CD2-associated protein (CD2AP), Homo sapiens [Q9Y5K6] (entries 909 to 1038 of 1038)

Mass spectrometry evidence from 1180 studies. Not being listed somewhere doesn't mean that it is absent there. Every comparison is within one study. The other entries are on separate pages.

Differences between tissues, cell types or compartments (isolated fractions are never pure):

* nucleus vs whole cell input, in human neural stem cells: 1.6-fold lower (n=4)
* nucleus vs cytosol, in human neural stem cells: 2.1-fold lower (n=4)
* stroma vs tumor epithelium, in Homo sapiens: 5.6-fold lower (n=15)
* PC3 vs 22RV1 cells, both vehicle controls in full medium, in Homo sapiens: 3.2-fold lower (n=2)
* large extracellular vesicles vs cell lysate, in human SW620 colorectal cancer cells: quantified only in SW620 lEV (n=3)
* extracellular vesicles vs whole cell lysate, in Homo sapiens trophectoderm stem cells: 1.7-fold lower (n=6)

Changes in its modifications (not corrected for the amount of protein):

* K359 acetylation (Q9Y5K6): KANSL2 knockout vs wild type, in human JJN3 multiple myeloma cells: 1.3-fold lower (n=4)
* S224 phosphorylation (Q9Y5K6): 30 min anti-IgM stimulation vs unstimulated, both with DMSO solvent, in human BL-2 Burkitt lymphoma cells: 1.5-fold higher (n=2)
* S224 phosphorylation (Q9Y5K6): vvDD-IL2 vaccinia virus infection vs mock, in human PANC-1 pancreatic carcinoma cells: 2-fold higher (n=4)
* S224 phosphorylation (Q9Y5K6): USP7 inhibitor (4 h) vs untreated, in human retinal pigment epithelial cells: 2.7-fold higher (n=2)
* S224 phosphorylation (Q9Y5K6): okadaic acid vs untreated, in human retinal pigment epithelial cells: 3.6-fold higher (n=3)
* S232 phosphorylation (Q9Y5K6): 30 min anti-IgM stimulation vs unstimulated, both with DMSO solvent, in human BL-2 Burkitt lymphoma cells: 3.5-fold higher (n=2)
* S232 phosphorylation (Q9Y5K6): MRTX1257 (24 h) vs DMSO, in human NCI-H358 lung cancer cells: 3-fold lower (n=4)
* S232 phosphorylation (Q9Y5K6): MRTX1257 (72 h) vs DMSO, in human NCI-H358 lung cancer cells: 1.7-fold lower (n=4)
* S232 phosphorylation (Q9Y5K6): MRTX1257 (24 h) vs DMSO, in human SW837 colorectal cancer cells: 1.8-fold lower (n=4)
* S233 phosphorylation (Q9Y5K6): 30 min anti-IgM stimulation vs unstimulated, both with DMSO solvent, in human BL-2 Burkitt lymphoma cells: 1.4-fold higher (n=2)
* S233 phosphorylation (Q9Y5K6): brigatinib (2.5 µM, 24 h) vs untreated, in human OVCAR-8 ovarian cancer cells: 2.2-fold lower (n=3)
* S233 phosphorylation (Q9Y5K6): vvDD-IL2 vaccinia virus infection vs mock, in human PANC-1 pancreatic carcinoma cells: 1.8-fold higher (n=4)
* S233 phosphorylation (Q9Y5K6): 2 µM rosiglitazone vs solvent control, in differentiated human SGBS adipocytes at day 12: 1.7-fold lower (n=4)
* S233 phosphorylation (Q9Y5K6): 4 days vs 0 min of differentiation, in human pluripotent stem cells differentiating into cerebral organoids: 2.3-fold lower (n=4)
* S233 phosphorylation (Q9Y5K6): 8 days vs 0 min of differentiation, in human pluripotent stem cells differentiating into cerebral organoids: 2.9-fold lower (n=4)
* S234 phosphorylation (Q9Y5K6): vvDD-IL2 vaccinia virus infection vs mock, in human PANC-1 pancreatic carcinoma cells: 1.8-fold higher (n=4)
* S234 phosphorylation (Q9Y5K6): 4 days vs 0 min of differentiation, in human pluripotent stem cells differentiating into cerebral organoids: 2.2-fold lower (n=4)
* S234 phosphorylation (Q9Y5K6): 8 days vs 0 min of differentiation, in human pluripotent stem cells differentiating into cerebral organoids: 2.7-fold lower (n=4)
* S234 phosphorylation (Q9Y5K6): MRTX1257 (24 h) vs DMSO, in human SW837 colorectal cancer cells: 1.6-fold lower (n=4)
* S249 phosphorylation (Q9Y5K6): 10% serum (10 min) vs untreated, in human BT-474 cells: 2.7-fold lower (n=4)
* S256 phosphorylation (Q9Y5K6): HBSS starvation (1 h) vs fed DMEM, in human A549 cells: 3.4-fold higher (n=6)
* S256 phosphorylation (Q9Y5K6): CRP-XL (10 µg/ml, 5 min) vs resting, in washed blood platelets from healthy adult volunteers: 2.5-fold higher (n=5)
* S256 phosphorylation (Q9Y5K6): 10% serum (10 min) vs untreated, in human BT-474 cells: 2.1-fold lower (n=4)
* S256 phosphorylation (Q9Y5K6): 10% serum (10 min) vs untreated, in human cardiac myocytes (HCM) in culture: 1.8-fold lower (n=4)
* S256 phosphorylation (Q9Y5K6): VEGFA (5 min) vs untreated, in human coronary artery endothelial cells in culture: 1.8-fold higher (n=4)
* S256 phosphorylation (Q9Y5K6): cisplatin for 24 h vs untreated, V5-CT45 cells, in human OVCAR5 ovarian cancer cells: 2.2-fold lower (n=4)
* S256 phosphorylation (Q9Y5K6): USP7 inhibitor (2 h) vs untreated, in human retinal pigment epithelial cells: 2-fold higher (n=3)
* S256 phosphorylation (Q9Y5K6): USP7 inhibitor (4 h) vs untreated, in human retinal pigment epithelial cells: 2-fold higher (n=2)
* S256 phosphorylation (Q9Y5K6): okadaic acid vs untreated, in human retinal pigment epithelial cells: 2-fold higher (n=3)
* S363 phosphorylation (Q9Y5K6): 30 min anti-IgM stimulation vs unstimulated, both with DMSO solvent, in human BL-2 Burkitt lymphoma cells: 3.6-fold higher (n=2)
* S380 phosphorylation (Q9Y5K6): 10% serum (10 min) vs untreated, in human DLD-1 cells: 2.5-fold lower (n=4)
* S405 phosphorylation (Q9Y5K6): 30 min anti-IgM stimulation vs unstimulated, both with DMSO solvent, in human BL-2 Burkitt lymphoma cells: 4.4-fold higher (n=2)
* S458 phosphorylation (Q9Y5K6): hypoxia and glucose deprivation vs normoxia and glucose-replete, in human 5637 bladder cancer cells: 6-fold higher (n=3)
* S458 phosphorylation (Q9Y5K6): CT45 siRNA vs control siRNA, untreated, in human 59M ovarian cancer cells: 3.5-fold lower (n=4)
* S458 phosphorylation (Q9Y5K6): CT45 siRNA vs control siRNA, carboplatin, in human 59M ovarian cancer cells: 2.6-fold lower (n=4)
* S458 phosphorylation (Q9Y5K6): HBSS starvation (1 h) vs fed DMEM, in human A549 cells: 2-fold higher (n=6)
* S458 phosphorylation (Q9Y5K6): 10% serum (10 min) vs untreated, in human cardiac myocytes (HCM) in culture: 1.7-fold lower (n=4)
* S458 phosphorylation (Q9Y5K6): 10% serum (10 min) vs untreated, in human DLD-1 cells: 1.6-fold lower (n=4)
* S458 phosphorylation (Q9Y5K6): orthochromatic stage vs polychromatophilic stage, in FACS-sorted erythroid cells from in vitro differentiation of human CD34+ hematopoietic stem and progenitor cells: 2.7-fold higher (n=4)
* S458 phosphorylation (Q9Y5K6): 10% serum (10 min) vs untreated, in human HaCaT cells: 2.3-fold lower (n=4)
* S458 phosphorylation (Q9Y5K6): Salmonella infection (30 min) vs uninfected, in human HCT116 cells: 1.5-fold higher (n=3)
* S458 phosphorylation (Q9Y5K6): Salmonella infection (2 h) vs uninfected, in human HCT116 cells: 1.8-fold higher (n=3)
* S458 phosphorylation (Q9Y5K6): long-term estrogen-deprived (LTED) vs parental, both serum-starved and unstimulated, in human MCF7 breast cancer cells: 4.6-fold higher (n=3)
* S458 phosphorylation (Q9Y5K6): tamoxifen-resistant (TAMR) vs parental, both serum-starved and unstimulated, in human MCF7 breast cancer cells: 4.7-fold higher (n=3)
* S458 phosphorylation (Q9Y5K6): 10% serum (10 min) vs untreated, in human ML-1 cells: 2.6-fold lower (n=4)
* S458 phosphorylation (Q9Y5K6): cisplatin for 24 h vs untreated, V5-CT45 cells, in human OVCAR5 ovarian cancer cells: 1.6-fold lower (n=4)
* S458 phosphorylation (Q9Y5K6): USP7 inhibitor (2 h) vs untreated, in human retinal pigment epithelial cells: 1.7-fold higher (n=3)
* S458 phosphorylation (Q9Y5K6): USP7 inhibitor (4 h) vs untreated, in human retinal pigment epithelial cells: 2-fold higher (n=2)
* S458 phosphorylation (Q9Y5K6): 2 µM rosiglitazone vs solvent control, in differentiated human SGBS adipocytes at day 12: 3.9-fold higher (n=4)
* S458 phosphorylation (Q9Y5K6): 8 days vs 0 min of differentiation, in human pluripotent stem cells differentiating into cerebral organoids: 1.5-fold lower (n=4)
* S458 phosphorylation (Q9Y5K6): MRTX1257 (24 h) vs DMSO, in human SW837 colorectal cancer cells: 1.3-fold lower (n=4)
* S458 phosphorylation (Q9Y5K6): MRTX1257 (72 h) vs DMSO, in human SW837 colorectal cancer cells: 4.4-fold lower (n=4)
* S458 phosphorylation (Q9Y5K6): hypoxia and glucose deprivation vs normoxia and glucose-replete, in human T24 bladder cancer cells: 2.8-fold higher (n=3)
* S458 phosphorylation (Q9Y5K6): 10 µM L41 (72 h) vs untreated, in human U251 glioblastoma cells: 1.6-fold lower (n=4)
* S458 phosphorylation (Q9Y5K6): ionizing irradiation vs untreated, urea lysis, in human U2OS osteosarcoma cells: 1.9-fold higher (n=3)
* S458 phosphorylation (Q9Y5K6): hypertonic shock for 5 min vs untreated control, in human WTC11 induced pluripotent stem cells in pluripotency medium: 3.2-fold lower (n=4)
* S463 phosphorylation (Q9Y5K6): 30 min anti-IgM stimulation vs unstimulated, both with DMSO solvent, in human BL-2 Burkitt lymphoma cells: 1.9-fold higher (n=2)
* S463 phosphorylation (Q9Y5K6): overnight delay vs direct processing, both snap-frozen, in mononuclear cells from acute myeloid leukemia patient blood, snap-frozen: quantified only in overnight, snap-frozen (n=2)
* S463 phosphorylation (Q9Y5K6): okadaic acid vs untreated, in human retinal pigment epithelial cells: 9.5-fold higher (n=3)
* S510 phosphorylation (Q9Y5K6): cisplatin for 24 h vs untreated, V5 control cells, in human OVCAR5 ovarian cancer cells: 2.3-fold higher (n=4)
* S510 phosphorylation (Q9Y5K6): okadaic acid vs untreated, in human retinal pigment epithelial cells: 1.4-fold lower (n=3)
* S510 phosphorylation (Q9Y5K6): DYRK1B-SFB overexpression (doxycycline, 36 h) vs DYRK1B control line, in human RPE1 epithelial cells: 2.9-fold lower (n=2)
* S510 phosphorylation (Q9Y5K6): SCF (30 min) vs untreated, in human skin-derived mast cells cultured from skin: 2.7-fold lower (n=3)
* S510 phosphorylation (Q9Y5K6): SCF (30 min) vs untreated, in human skin-derived mast cells cultured from foreskin tissue: 2.7-fold lower (n=3)
* S510 phosphorylation (Q9Y5K6): 4 days vs 0 min of differentiation, in human pluripotent stem cells differentiating into cerebral organoids: 1.5-fold lower (n=4)
* S510 phosphorylation (Q9Y5K6): 8 days vs 0 min of differentiation, in human pluripotent stem cells differentiating into cerebral organoids: 1.8-fold lower (n=4)
* S510 phosphorylation (Q9Y5K6): lipid-tethered Siglec-9 glycopolypeptide vs vehicle, both with LPS for 5 min, in CMAS knockout THP-1 macrophages stimulated with LPS: 1.5-fold higher (n=3)
* S510 phosphorylation (Q9Y5K6): 10 µM ALGERNON (72 h) vs untreated, in human U251 glioblastoma cells: 1.6-fold higher (n=4)
* S514 phosphorylation (Q9Y5K6): 30 min anti-IgM stimulation vs unstimulated, both with DMSO solvent, in human BL-2 Burkitt lymphoma cells: 1.6-fold lower (n=2)
* S514 phosphorylation (Q9Y5K6): copanlisib plus subasumstat (24 h) vs vehicle control (24 h), in human pancreatic ductal adenocarcinoma cells: 1.8-fold lower (n=3)
* S514 phosphorylation (Q9Y5K6): okadaic acid vs untreated, in human retinal pigment epithelial cells: 1.5-fold lower (n=3)
* S514 phosphorylation (Q9Y5K6): DYRK1B-SFB overexpression (doxycycline, 36 h) vs DYRK1B control line, in human RPE1 epithelial cells: 3.8-fold lower (n=2)
* S514 phosphorylation (Q9Y5K6): 4 days vs 0 min of differentiation, in human pluripotent stem cells differentiating into cerebral organoids: 1.9-fold lower (n=4)
* S514 phosphorylation (Q9Y5K6): 8 days vs 0 min of differentiation, in human pluripotent stem cells differentiating into cerebral organoids: 2.2-fold lower (n=4)
* S514 phosphorylation (Q9Y5K6): 10 µM ALGERNON (72 h) vs untreated, in human U251 glioblastoma cells: 1.6-fold higher (n=4)
* S542 phosphorylation (Q9Y5K6): 30 min anti-IgM stimulation vs unstimulated, both with DMSO solvent, in human BL-2 Burkitt lymphoma cells: 1.8-fold higher (n=2)
* S542 phosphorylation (Q9Y5K6): bFGF (50 ng/ml, 5 min) vs PBS, both with Prostetin pretreatment, in human D425 medulloblastoma cells: 1.4-fold higher (n=3)
* S542 phosphorylation (Q9Y5K6): MRTX1257 (72 h) vs DMSO, in human SW837 colorectal cancer cells: 1.3-fold lower (n=4)
* S546 phosphorylation (Q9Y5K6): 30 min anti-IgM stimulation vs unstimulated, both with DMSO solvent, in human BL-2 Burkitt lymphoma cells: 2-fold higher (n=2)
* S554 phosphorylation (Q9Y5K6): HBSS starvation (1 h) vs fed DMEM, in human A549 cells: 1.7-fold lower (n=6)
* S554 phosphorylation (Q9Y5K6): additional 10% serum (10 min) vs untreated, in human SU-DHL-4 cells: 87-fold lower (n=4)
* S582 phosphorylation (Q9Y5K6): hypoxia and glucose deprivation vs normoxia and glucose-replete, in human 5637 bladder cancer cells: 4.3-fold higher (n=3)
* S582 phosphorylation (Q9Y5K6): 30 min anti-IgM stimulation vs unstimulated, both with DMSO solvent, in human BL-2 Burkitt lymphoma cells: 2.1-fold higher (n=2)
* S582 phosphorylation (Q9Y5K6): PIM3 overexpression vs control, in human liver cancer cells: 1.9-fold higher (n=3)
* S582 phosphorylation (Q9Y5K6): SCF (30 min) vs untreated, in human skin-derived mast cells cultured from skin: 1.9-fold higher (n=3)
* S582 phosphorylation (Q9Y5K6): SCF (30 min) vs untreated, in human skin-derived mast cells cultured from foreskin tissue: 1.9-fold higher (n=3)
* S67 phosphorylation (Q9Y5K6): 30 min anti-IgM stimulation vs unstimulated, both with DMSO solvent, in human BL-2 Burkitt lymphoma cells: 3.7-fold higher (n=2)
* S80 phosphorylation (Q9Y5K6): 30 min anti-IgM stimulation vs unstimulated, both with DMSO solvent, in human BL-2 Burkitt lymphoma cells: 2.7-fold higher (n=2)
* S80 phosphorylation (Q9Y5K6): vvDD-IL2 vaccinia virus infection vs mock, in human PANC-1 pancreatic carcinoma cells: 1.3-fold higher (n=4)
* S86 phosphorylation (Q9Y5K6): 30 min anti-IgM stimulation vs unstimulated, both with DMSO solvent, in human BL-2 Burkitt lymphoma cells: 1.6-fold higher (n=2)
* S86 phosphorylation (Q9Y5K6): 10% serum (10 min) vs untreated, in human cardiac myocytes (HCM) in culture: 2.3-fold higher (n=4)
* S86 phosphorylation (Q9Y5K6): 10% serum (10 min) vs untreated, in human DLD-1 cells: 1.6-fold higher (n=4)
* S86 phosphorylation (Q9Y5K6): Salmonella infection (30 min) vs uninfected, in human HCT116 cells: 4-fold higher (n=3)
* S86 phosphorylation (Q9Y5K6): Salmonella infection (2 h) vs uninfected, in human HCT116 cells: 1.8-fold higher (n=3)
* S86 phosphorylation (Q9Y5K6): Salmonella infection for 2 h vs 30 min, in human HCT116 cells: 2.5-fold lower (n=3)
* S86 phosphorylation (Q9Y5K6): 10% serum (10 min) vs untreated, in human HepG2 cells: 3.6-fold higher (n=4)
* S86 phosphorylation (Q9Y5K6): 10% serum (10 min) vs untreated, in human ML-1 cells: 1.8-fold higher (n=4)
* T231 phosphorylation (Q9Y5K6): 30 min anti-IgM stimulation vs unstimulated, both with DMSO solvent, in human BL-2 Burkitt lymphoma cells: 1.6-fold higher (n=2)
* T231 phosphorylation (Q9Y5K6): vvDD-IL2 vaccinia virus infection vs mock, in human PANC-1 pancreatic carcinoma cells: 1.7-fold higher (n=4)
* T254 phosphorylation (Q9Y5K6): USP7 inhibitor (2 h) vs untreated, in human retinal pigment epithelial cells: 2.1-fold higher (n=3)
* T254 phosphorylation (Q9Y5K6): USP7 inhibitor (4 h) vs untreated, in human retinal pigment epithelial cells: 2-fold higher (n=2)
* T254 phosphorylation (Q9Y5K6): okadaic acid vs untreated, in human retinal pigment epithelial cells: 2-fold higher (n=3)
* T512 phosphorylation (Q9Y5K6): 30 min anti-IgM stimulation vs unstimulated, both with DMSO solvent, in human BL-2 Burkitt lymphoma cells: 1.5-fold lower (n=2)
* T512 phosphorylation (Q9Y5K6): cisplatin for 24 h vs untreated, V5 control cells, in human OVCAR5 ovarian cancer cells: 4-fold higher (n=4)
* T512 phosphorylation (Q9Y5K6): okadaic acid vs untreated, in human retinal pigment epithelial cells: 1.7-fold lower (n=3)
* T512 phosphorylation (Q9Y5K6): 8 days vs 0 min of differentiation, in human pluripotent stem cells differentiating into cerebral organoids: 2-fold lower (n=4)
* T551 phosphorylation (Q9Y5K6): CT45 siRNA vs control siRNA, untreated, in human 59M ovarian cancer cells: 1.7-fold higher (n=4)
* T551 phosphorylation (Q9Y5K6): cisplatin for 24 h vs untreated, V5-CT45 cells, in human OVCAR5 ovarian cancer cells: 2.8-fold higher (n=4)
* T560 phosphorylation (Q9Y5K6): 30 min anti-IgM stimulation vs unstimulated, both with DMSO solvent, in human BL-2 Burkitt lymphoma cells: 3.4-fold higher (n=2)
* T565 phosphorylation (Q9Y5K6): 30 min anti-IgM stimulation vs unstimulated, both with DMSO solvent, in human BL-2 Burkitt lymphoma cells: 2.2-fold lower (n=2)
* T565 phosphorylation (Q9Y5K6): vvDD-IL2 vaccinia virus infection vs mock, in human PANC-1 pancreatic carcinoma cells: 1.5-fold lower (n=4)
* T565 phosphorylation (Q9Y5K6): copanlisib plus subasumstat (24 h) vs vehicle control (24 h), in human pancreatic ductal adenocarcinoma cells: 1.6-fold lower (n=3)
* T575 phosphorylation (Q9Y5K6): 30 min anti-IgM stimulation vs unstimulated, both with DMSO solvent, in human BL-2 Burkitt lymphoma cells: 4.9-fold higher (n=2)
* Y361 phosphorylation (Q9Y5K6): 30 min anti-IgM stimulation vs unstimulated, both with DMSO solvent, in human BL-2 Burkitt lymphoma cells: 4-fold higher (n=2)
* Y361 phosphorylation (Q9Y5K6): 10% serum (10 min) vs untreated, in human HepG2 cells: 26-fold higher (n=4)
* Y361 phosphorylation (Q9Y5K6): imatinib vs untreated in K562, in human K562 chronic myeloid leukemia cells and their imatinib-resistant derivative ImR: 5.3-fold lower (n=4)
* Y361 phosphotyrosine (Q9Y5K6): ETC-159 (56 h) vs vehicle, in orthotopic xenograft tumours of human HPAF-II pancreatic cancer cells in NSG mice: 1.7-fold higher (n=5)
* Y409 phosphorylation (Q9Y5K6): 30 min anti-IgM stimulation vs unstimulated, both with DMSO solvent, in human BL-2 Burkitt lymphoma cells: 2.3-fold higher (n=2)
* Y541 phosphorylation (Q9Y5K6): 30 min anti-IgM stimulation vs unstimulated, both with DMSO solvent, in human BL-2 Burkitt lymphoma cells: 11-fold higher (n=2)
* Y541 tyrosine phosphorylation (Q9Y5K6): CSK inhibitor (120 min) vs DMSO, in human HBL1 B-cell lymphoma cells: 2-fold lower (n=3)
* Y548 tyrosine phosphorylation (Q9Y5K6): CSK inhibitor (120 min) vs DMSO, in human HBL1 B-cell lymphoma cells: 1.9-fold lower (n=3)
* Y88 phosphorylation (Q9Y5K6): 30 min anti-IgM stimulation vs unstimulated, both with DMSO solvent, in human BL-2 Burkitt lymphoma cells: 1.7-fold higher (n=2)
* Y88 tyrosine phosphorylation (Q9Y5K6): CSK inhibitor (120 min) vs DMSO, in human HBL1 B-cell lymphoma cells: 2.6-fold lower (n=3)
* Y88 tyrosine phosphorylation (Q9Y5K6): 3-IB-PP1 (15 min) vs DMSO, in human TMD8 B-cell lymphoma cells expressing analog-sensitive CSK-T266G: 1.5-fold higher (n=2)